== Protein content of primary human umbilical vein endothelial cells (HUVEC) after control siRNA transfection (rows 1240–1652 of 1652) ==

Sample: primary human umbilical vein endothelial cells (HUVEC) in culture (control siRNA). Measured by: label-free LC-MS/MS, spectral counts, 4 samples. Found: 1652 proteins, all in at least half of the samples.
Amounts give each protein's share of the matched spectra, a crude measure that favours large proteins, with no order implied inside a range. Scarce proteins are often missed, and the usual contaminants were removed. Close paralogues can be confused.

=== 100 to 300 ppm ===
Gene	Protein
AAK1	AP2-associated protein kinase 1
AASS	Alpha-aminoadipic semialdehyde synthase, mitochondrial
ABCF2	ATP-binding cassette sub-family F member 2
ABHD10	Palmitoyl-protein thioesterase ABHD10, mitochondrial
ACADM	Medium-chain specific acyl-CoA dehydrogenase, mitochondrial
ACADSB	Short/branched chain specific acyl-CoA dehydrogenase, mitochondrial
ACIN1	Apoptotic chromatin condensation inducer in the nucleus
ACOT13	Acyl-coenzyme A thioesterase 13
ADD1	Alpha-adducin
ADH5	Alcohol dehydrogenase class-3
ADPRS	ADP-ribosylhydrolase ARH3
ADSL	Adenylosuccinate lyase
AFG3L2	Mitochondrial inner membrane m-AAA protease component AFG3L2
AGFG1	Arf-GAP domain and FG repeat-containing protein 1
AGK	Acylglycerol kinase, mitochondrial
AKR1A1	Aldo-keto reductase family 1 member A1
ALG1	Chitobiosyldiphosphodolichol beta-mannosyltransferase
ALG2	Alpha-1,3/1,6-mannosyltransferase ALG2
ANGPTL4	Angiopoietin-related protein 4
ANP32B	Acidic leucine-rich nuclear phosphoprotein 32 family member B
AP1M1	AP-1 complex subunit mu-1
APEH	Acylamino-acid-releasing enzyme
ARF6	ADP-ribosylation factor 6
ARHGAP1	Rho GTPase-activating protein 1
ARHGAP29	Rho GTPase-activating protein 29
ARHGEF7	Rho guanine nucleotide exchange factor 7
ARL8A	ADP-ribosylation factor-like protein 8A
ARPC1A	Actin-related protein 2/3 complex subunit 1A
ARPC5	Actin-related protein 2/3 complex subunit 5
ASAP2	Arf-GAP with SH3 domain, ANK repeat and PH domain-containing protein 2
ATP2B1	Plasma membrane calcium-transporting ATPase 1
ATP6V1C1	V-type proton ATPase subunit C 1
ATP6V1D	V-type proton ATPase subunit D
ATP6V1F	V-type proton ATPase subunit F
ATP6V1H	V-type proton ATPase subunit H
ATXN2	Ataxin-2
BAG2	BAG family molecular chaperone regulator 2
BAG3	BAG family molecular chaperone regulator 3
BCAT1	Branched-chain-amino-acid aminotransferase, cytosolic
BCR	Breakpoint cluster region protein
BMX	Cytoplasmic tyrosine-protein kinase BMX
BOLA2	BolA-like protein 2
C12orf57	Protein C10
CBFB	Core-binding factor subunit beta
CBX1	Chromobox protein homolog 1
CD276	CD276 antigen
CDC73	Parafibromin
CDS2	Phosphatidate cytidylyltransferase 2
CERS2	Ceramide synthase 2
CHCHD4	Mitochondrial intermembrane space import and assembly protein 40
CHMP4B	Charged multivesicular body protein 4b
CIAPIN1	Anamorsin
CKAP5	Cytoskeleton-associated protein 5
CLNS1A	Methylosome subunit pICln
CLPTM1L	Lipid scramblase CLPTM1L
CLPX	ATP-dependent clpX-like chaperone, mitochondrial
CNP	2',3'-cyclic-nucleotide 3'-phosphodiesterase
CNRIP1	CB1 cannabinoid receptor-interacting protein 1
COX7A2	Cytochrome c oxidase subunit 7A2, mitochondrial
CPPED1	Serine/threonine-protein phosphatase CPPED1
CPSF1	Cleavage and polyadenylation specificity factor subunit 1
CRTAP	Cartilage-associated protein
CTBP1	C-terminal-binding protein 1
CTSC	Dipeptidyl peptidase 1
CUL1	Cullin-1
CYB5R1	NADH-cytochrome b5 reductase 1
CYC1	Cytochrome c1, heme protein, mitochondrial
CYRIB	CYFIP-related Rac1 interactor B
DDX19A	ATP-dependent RNA helicase DDX19A
DDX23	Probable ATP-dependent RNA helicase DDX23
DDX39A	ATP-dependent RNA helicase DDX39A
DGAT1	Diacylglycerol O-acyltransferase 1
DIAPH1	Protein diaphanous homolog 1
DKC1	H/ACA ribonucleoprotein complex subunit DKC1
DNAJA2	DnaJ homolog subfamily A member 2
DNAJA3	DnaJ homolog subfamily A member 3, mitochondrial
DNAJB4	DnaJ homolog subfamily B member 4
DNAJC3	DnaJ homolog subfamily C member 3
DOCK4	Dedicator of cytokinesis protein 4
DPM1	Dolichol-phosphate mannosyltransferase subunit 1
DPY30	Protein dpy-30 homolog
DRG1	Developmentally-regulated GTP-binding protein 1
DTD1	D-aminoacyl-tRNA deacylase 1
EBNA1BP2	Probable rRNA-processing protein EBP2
ECPAS	Proteasome adapter and scaffold protein ECM29
EDC4	Enhancer of mRNA-decapping protein 4
EDF1	Endothelial differentiation-related factor 1
EIF1AY	Eukaryotic translation initiation factor 1A, Y-chromosomal
EIF3E	Eukaryotic translation initiation factor 3 subunit E
EIF3F	Eukaryotic translation initiation factor 3 subunit F
EIF3K	Eukaryotic translation initiation factor 3 subunit K
EIF4B	Eukaryotic translation initiation factor 4B
EIF4E	Eukaryotic translation initiation factor 4E
EIF4H	Eukaryotic translation initiation factor 4H
ELOC	Elongin-C
ENAH	Protein enabled homolog
EPHB2	Ephrin type-B receptor 2
EPHX1	Epoxide hydrolase 1
EPN1	Epsin-1
EPS15	Epidermal growth factor receptor substrate 15
EXOC4	Exocyst complex component 4
EXOSC6	Exosome complex component MTR3
FABP5	Fatty acid-binding protein 5
FAF2	FAS-associated factor 2
FAM162A	Protein FAM162A
FAM98B	Protein FAM98B
FDXR	NADPH:adrenodoxin oxidoreductase, mitochondrial
FKBP2	Peptidyl-prolyl cis-trans isomerase FKBP2
FKBP3	Peptidyl-prolyl cis-trans isomerase FKBP3
FLAD1	FAD synthase
FXN	Frataxin, mitochondrial
FXR2	RNA-binding protein FXR2
G3BP2	Ras GTPase-activating protein-binding protein 2
GALNT1	Polypeptide N-acetylgalactosaminyltransferase 1
GBF1	Golgi-specific brefeldin A-resistance guanine nucleotide exchange factor 1
GBP1	Guanylate-binding protein 1
GFUS	GDP-L-fucose synthase
GLRX5	Glutaredoxin-related protein 5, mitochondrial
GNA13	Guanine nucleotide-binding protein subunit alpha-13
GNB1	Guanine nucleotide-binding protein G(I)/G(S)/G(T) subunit beta-1
GNL3	Guanine nucleotide-binding protein-like 3
GOLGB1	Golgin subfamily B member 1
GOLIM4	Golgi integral membrane protein 4
GOLM1	Golgi membrane protein 1
GOLT1B	Vesicle transport protein GOT1B
GPD2	Glycerol-3-phosphate dehydrogenase, mitochondrial
GRHPR	Glyoxylate reductase/hydroxypyruvate reductase
H1-5	Histone H1.5
H2AZ1	Histone H2A.Z
H2BC26	Histone H2B type 3-B
HADH	Hydroxyacyl-coenzyme A dehydrogenase, mitochondrial
HAGH	Hydroxyacylglutathione hydrolase, mitochondrial
HDGFL2	Hepatoma-derived growth factor-related protein 2
HEATR1	HEAT repeat-containing protein 1
HEBP1	Heme-binding protein 1
HIGD1A	HIG1 domain family member 1A, mitochondrial
HPCAL1	Hippocalcin-like protein 1
HSD17B11	Estradiol 17-beta-dehydrogenase 11
IDH3A	Isocitrate dehydrogenase [NAD] subunit alpha, mitochondrial
ILVBL	2-hydroxyacyl-CoA lyase 2
ISG15	Ubiquitin-like protein ISG15
ISOC1	Isochorismatase domain-containing protein 1
ITPR2	Inositol 1,4,5-trisphosphate-gated calcium channel ITPR2
ITSN1	Intersectin-1
KCMF1	E3 ubiquitin-protein ligase KCMF1
KGD4	Alpha-ketoglutarate dehydrogenase component 4
KPNA1	Importin subunit alpha-5
KPNA3	Importin subunit alpha-4
KPNA4	Importin subunit alpha-3
LAMTOR3	Ragulator complex protein LAMTOR3
LAMTOR5	Ragulator complex protein LAMTOR5
LARP1	La-related protein 1
LDAH	Lipid droplet-associated hydrolase
LGALS3	Galectin-3
LMAN2	Vesicular integral-membrane protein VIP36
LMF2	Lipase maturation factor 2
MAN2B2	Epididymis-specific alpha-mannosidase
MAP4K5	Mitogen-activated protein kinase kinase kinase kinase 5
MBOAT7	Membrane-bound acylglycerophosphatidylinositol O-acyltransferase MBOAT7
MIA3	Transport and Golgi organization protein 1 homolog
MICOS13	MICOS complex subunit MIC13
MMS19	MMS19 nucleotide excision repair protein homolog
MPRIP	Myosin phosphatase Rho-interacting protein
MRPL38	Large ribosomal subunit protein mL38
MRPL44	Large ribosomal subunit protein mL44
MRPS27	Small ribosomal subunit protein mS27
MRPS34	Small ribosomal subunit protein mS34
MT-ND4	NADH-ubiquinone oxidoreductase chain 4
MTA2	Metastasis-associated protein MTA2
MTPN	Myotrophin
MYO1E	Unconventional myosin-Ie
NAGLU	Alpha-N-acetylglucosaminidase
NCBP1	Nuclear cap-binding protein subunit 1
NDRG1	Protein NDRG1
NDUFAF4	NADH dehydrogenase [ubiquinone] 1 alpha subcomplex assembly factor 4
NDUFB10	NADH dehydrogenase [ubiquinone] 1 beta subcomplex subunit 10
NDUFV1	NADH dehydrogenase [ubiquinone] flavoprotein 1, mitochondrial
NEDD8	Ubiquitin-like protein NEDD8
NEK9	Serine/threonine-protein kinase Nek9
NEU1	Sialidase-1
NGDN	Neuroguidin
NIT2	Omega-amidase NIT2
NMT1	Glycylpeptide N-tetradecanoyltransferase 1
NRBP1	Nuclear receptor-binding protein
NSF	Vesicle-fusing ATPase
NUDT21	Cleavage and polyadenylation specificity factor subunit 5
NUP107	Nuclear pore complex protein Nup107
NUP188	Nucleoporin NUP188
PARP1	Poly [ADP-ribose] polymerase 1
PCCB	Propionyl-CoA carboxylase beta chain, mitochondrial
PCMT1	Protein-L-isoaspartate(D-aspartate) O-methyltransferase
PCNA	Proliferating cell nuclear antigen
PDCD5	Programmed cell death protein 5
PDCL3	Phosducin-like protein 3
PDP1	[Pyruvate dehydrogenase [acetyl-transferring]]-phosphatase 1, mitochondrial
PES1	Pescadillo homolog
PEX14	Peroxisomal membrane protein PEX14
PEX19	Peroxisomal biogenesis factor 19
PFAS	Phosphoribosylformylglycinamidine synthase
PFDN4	Prefoldin subunit 4
PFDN5	Prefoldin subunit 5
PFDN6	Prefoldin subunit 6
PGM2	Phosphopentomutase
PHPT1	14 kDa phosphohistidine phosphatase
PIR	Pirin
PLAT	Tissue-type plasminogen activator
PLD3	5'-3' exonuclease PLD3
PLXNB2	Plexin-B2
PODXL	Podocalyxin
POLDIP3	Polymerase delta-interacting protein 3
POLR2C	DNA-directed RNA polymerase II subunit RPB3
PPM1G	Protein phosphatase 1G
PPP1CA	Serine/threonine-protein phosphatase PP1-alpha catalytic subunit
PPP1R12C	Protein phosphatase 1 regulatory subunit 12C
PPP1R18	Phostensin
PPP1R7	Protein phosphatase 1 regulatory subunit 7
PRDX4	Peroxiredoxin-4
PRKRA	Interferon-inducible double-stranded RNA-dependent protein kinase activator A
PRPF31	U4/U6 small nuclear ribonucleoprotein Prp31
PRPSAP2	Phosphoribosyl pyrophosphate synthase-associated protein 2
PRRC2A	Protein PRRC2A
PSMB6	Proteasome subunit beta type-6
PSMD10	26S proteasome non-ATPase regulatory subunit 10
PSMD8	26S proteasome non-ATPase regulatory subunit 8
PTDSS2	Phosphatidylserine synthase 2
PTPN11	Tyrosine-protein phosphatase non-receptor type 11
PURA	Transcriptional activator protein Pur-alpha
RAB13	Ras-related protein Rab-13
RAB21	Ras-related protein Rab-21
RAB3GAP1	Rab3 GTPase-activating protein catalytic subunit
RAB5A	Ras-related protein Rab-5A
RAB5B	Ras-related protein Rab-5B
RAE1	mRNA export factor RAE1
RANBP1	Ran-specific GTPase-activating protein
RANBP3	Ran-binding protein 3
RBM39	RNA-binding protein 39
RBX1	E3 ubiquitin-protein ligase RBX1
RCC1	Regulator of chromosome condensation
RDX	Radixin
REXO2	Oligoribonuclease, mitochondrial
RIGI	Antiviral innate immune response receptor RIG-I
RMDN3	Regulator of microtubule dynamics protein 3
RNF213	E3 ubiquitin-protein ligase RNF213
RNPS1	RNA-binding protein with serine-rich domain 1
RPL14	Large ribosomal subunit protein eL14
RPL31	Large ribosomal subunit protein eL31
RPS11	Small ribosomal subunit protein uS17
RPS15	Small ribosomal subunit protein uS19
RRP1B	Ribosomal RNA processing protein 1 homolog B
S100A16	Protein S100-A16
SACM1L	Phosphatidylinositol-3-phosphatase SAC1
SCRN1	Secernin-1
SDF2	Stromal cell-derived factor 2
SDHB	Succinate dehydrogenase [ubiquinone] iron-sulfur subunit, mitochondrial
SEH1L	Nucleoporin SEH1
SEPHS1	Selenide, water dikinase 1
SF3A1	Splicing factor 3A subunit 1
SH3BGRL	Adapter SH3BGRL
SHC1	SHC-transforming protein 1
SKIC8	Superkiller complex protein 8
SLC16A1	Monocarboxylate transporter 1
SLC35A4	SLC35A4 upstream open reading frame protein
SLC44A2	Choline transporter-like protein 2
SLC9A1	Sodium/hydrogen exchanger 1
SLK	STE20-like serine/threonine-protein kinase
SLTM	SAFB-like transcription modulator
SMU1	WD40 repeat-containing protein SMU1
SNRPA1	U2 small nuclear ribonucleoprotein A'
SNX18	Sorting nexin-18
SNX3	Sorting nexin-3
SPCS2	Signal peptidase complex subunit 2
SPNS1	Protein spinster homolog 1
SPR	Sepiapterin reductase
SPTLC1	Serine palmitoyltransferase 1
SPTLC2	Serine palmitoyltransferase 2
SRC	Proto-oncogene tyrosine-protein kinase Src
SRRT	Serrate RNA effector molecule homolog
SRSF1	Serine/arginine-rich splicing factor 1
SRSF6	Serine/arginine-rich splicing factor 6
STING1	Stimulator of interferon genes protein
STT3A	Dolichyl-diphosphooligosaccharide--protein glycosyltransferase subunit STT3A
STX12	Syntaxin-12
STXBP3	Syntaxin-binding protein 3
SUCLA2	Succinate--CoA ligase [ADP-forming] subunit beta, mitochondrial
SUPT16H	FACT complex subunit SPT16
SWAP70	Switch-associated protein 70
SYPL1	Synaptophysin-like protein 1
TBCA	Tubulin-specific chaperone A
TBL3	Transducin beta-like protein 3
TCOF1	Treacle protein
THOP1	Thimet oligopeptidase
TIMM23B	Mitochondrial import inner membrane translocase subunit Tim23B
TM9SF4	Transmembrane 9 superfamily member 4
TMEM33	Transmembrane protein 33
TMEM35A	Novel acetylcholine receptor chaperone
TMTC3	Protein O-mannosyl-transferase TMTC3
TMX2	Thioredoxin-related transmembrane protein 2
TNFAIP8L3	Tumor necrosis factor alpha-induced protein 8-like protein 3
TNFRSF10B	Tumor necrosis factor receptor superfamily member 10B
TNIK	TRAF2 and NCK-interacting protein kinase
TOLLIP	Toll-interacting protein
TOM1	Target of Myb1 membrane trafficking protein
TOMM20	Mitochondrial import receptor subunit TOM20 homolog
TOMM34	Mitochondrial import receptor subunit TOM34
TOR1AIP2	Torsin-1A-interacting protein 2
TP53I3	Quinone oxidoreductase PIG3
TPT1	Translationally-controlled tumor protein
TST	Thiosulfate sulfurtransferase
TTC1	Tetratricopeptide repeat protein 1
TUBA1C	Tubulin alpha-1C chain
TXLNA	Alpha-taxilin
TXNDC17	Thioredoxin domain-containing protein 17
UAP1	UDP-N-acetylhexosamine pyrophosphorylase
UBE2H	Ubiquitin-conjugating enzyme E2 H
UBE2I	SUMO-conjugating enzyme UBC9
UBLCP1	Ubiquitin-like domain-containing CTD phosphatase 1
UBXN4	UBX domain-containing protein 4
UCHL5	Ubiquitin carboxyl-terminal hydrolase isozyme L5
UQCRFS1	Cytochrome b-c1 complex subunit Rieske, mitochondrial
USP7	Ubiquitin carboxyl-terminal hydrolase 7
USP9X	Ubiquitin carboxyl-terminal hydrolase 9X
UTRN	Utrophin
VPS33A	Vacuolar protein sorting-associated protein 33A
VPS45	Vacuolar protein sorting-associated protein 45
WDR44	WD repeat-containing protein 44
XPNPEP1	Xaa-Pro aminopeptidase 1
YARS2	Tyrosine--tRNA ligase, mitochondrial
YTHDF3	YTH domain-containing family protein 3
ZMPSTE24	CAAX prenyl protease 1 homolog
ZNF207	BUB3-interacting and GLEBS motif-containing protein ZNF207

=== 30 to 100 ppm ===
Gene	Name
ACTR10	Actin-related protein 10
ADIRF	Adipogenesis regulatory factor
AHSA1	Activator of 90 kDa heat shock protein ATPase homolog 1
AKR1B1	Aldo-keto reductase family 1 member B1
AKR7A2	Aflatoxin B1 aldehyde reductase member 2
ARHGEF2	Rho guanine nucleotide exchange factor 2
CDK5RAP3	CDK5 regulatory subunit-associated protein 3
CTPS1	CTP synthase 1
CTSL	Procathepsin L
CZIB	CXXC motif containing zinc binding protein
DOCK10	Dedicator of cytokinesis protein 10
EIF4A3	Eukaryotic initiation factor 4A-III
EXOC2	Exocyst complex component 2
EXOC7	Exocyst complex component 7
GATD3	Glutamine amidotransferase-like class 1 domain-containing protein 3, mitochondrial
GIGYF2	GRB10-interacting GYF protein 2
GLCE	D-glucuronyl C5-epimerase
GRSF1	G-rich sequence factor 1
GSPT1	Eukaryotic peptide chain release factor GTP-binding subunit ERF3A
GYG1	Glycogenin-1
HDAC1	Histone deacetylase 1
HLA-B	HLA class I histocompatibility antigen, B alpha chain
HNRNPUL1	Heterogeneous nuclear ribonucleoprotein U-like protein 1
HPRT1	Hypoxanthine-guanine phosphoribosyltransferase
HRAS	GTPase HRas
IDH3G	Isocitrate dehydrogenase [NAD] subunit gamma, mitochondrial
MAGOHB	Protein mago nashi homolog 2
MANF	Mesencephalic astrocyte-derived neurotrophic factor
MMP14	Matrix metalloproteinase-14
MPHOSPH10	U3 small nucleolar ribonucleoprotein protein MPP10
MTX1	Metaxin-1
MYDGF	Myeloid-derived growth factor
NAPG	Gamma-soluble NSF attachment protein
NAT10	RNA cytidine acetyltransferase
NCKAP1	Nck-associated protein 1
NDUFA13	NADH dehydrogenase [ubiquinone] 1 alpha subcomplex subunit 13
NELFE	Negative elongation factor E
NOLC1	Nucleolar and coiled-body phosphoprotein 1
NUDCD2	NudC domain-containing protein 2
NUP214	Nuclear pore complex protein Nup214
NUP88	Nuclear pore complex protein Nup88
OPA1	Dynamin-like GTPase OPA1, mitochondrial
OSTF1	Osteoclast-stimulating factor 1
PABPN1	Polyadenylate-binding protein 2
PALMD	Palmdelphin
PDPR	Pyruvate dehydrogenase phosphatase regulatory subunit, mitochondrial
PFDN2	Prefoldin subunit 2
PFKL	ATP-dependent 6-phosphofructokinase, liver type
PRKAR2B	cAMP-dependent protein kinase type II-beta regulatory subunit
PTK2	Focal adhesion kinase 1
PTPN14	Tyrosine-protein phosphatase non-receptor type 14
RAB3GAP2	Rab3 GTPase-activating protein non-catalytic subunit
RBM25	RNA-binding protein 25
RFTN1	Raftlin
RPL26L1	Ribosomal protein uL24-like
S100A13	Protein S100-A13
SART1	U4/U6.U5 tri-snRNP-associated protein 1
SEC61A1	Protein transport protein Sec61 subunit alpha isoform 1
SEC63	Translocation protein SEC63 homolog
SERPINB2	Plasminogen activator inhibitor 2
SH3BP4	SH3 domain-binding protein 4
SH3GLB2	Endophilin-B2
SH3PXD2B	SH3 and PX domain-containing protein 2B
SLC1A5	Neutral amino acid transporter B(0)
SMARCC2	SWI/SNF complex subunit SMARCC2
SMURF2	E3 ubiquitin-protein ligase SMURF2
SPARC	SPARC
STUB1	E3 ubiquitin-protein ligase CHIP
SUPT5H	Transcription elongation factor SPT5
TFG	Protein TFG
TGFB1I1	Transforming growth factor beta-1-induced transcript 1 protein
TJP1	Tight junction protein 1
TM9SF3	Transmembrane 9 superfamily member 3
TMBIM6	Bax inhibitor 1
TMED5	Transmembrane emp24 domain-containing protein 5
TNFSF4	Tumor necrosis factor ligand superfamily member 4
TRA2A	Transformer-2 protein homolog alpha
U2AF1	Splicing factor U2AF 35 kDa subunit
UBA6	Ubiquitin-like modifier-activating enzyme 6
UFM1	Ubiquitin-fold modifier 1
WASHC4	WASH complex subunit 4
WASHC5	WASH complex subunit 5
ZC3H4	Zinc finger CCCH domain-containing protein 4